Small ribosomal subunit protein uS17 (RPS11) in Canis lupus

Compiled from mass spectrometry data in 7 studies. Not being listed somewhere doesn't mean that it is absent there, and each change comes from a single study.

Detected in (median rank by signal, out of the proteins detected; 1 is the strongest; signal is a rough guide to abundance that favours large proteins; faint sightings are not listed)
MDCK cells [no. 100 of 690 (2 studies, 82 to 120)]
endothelial colony-forming cells [no. 710 of 7200 (1 study)]
mammary tumor [no. 930 of 2000 (1 study)]

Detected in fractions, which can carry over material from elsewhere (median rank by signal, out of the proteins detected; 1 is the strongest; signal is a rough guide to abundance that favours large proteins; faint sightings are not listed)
dog uterine stromal cells, extracellular vesicles [no. 74 of 2200 (1 study)]
MDCK cells, extracellular vesicles [no. 85 of 780 (1 study)]
proximal colon, mucus [no. 740 of 3200 (1 study)]
cecum, mucus [no. 700 of 2700 (1 study)]
duodenum, mucus [no. 800 of 3300 (1 study)]
jejunum, mucus [no. 950 of 3500 (1 study)]
ileum, mucus [no. 930 of 3100 (1 study)]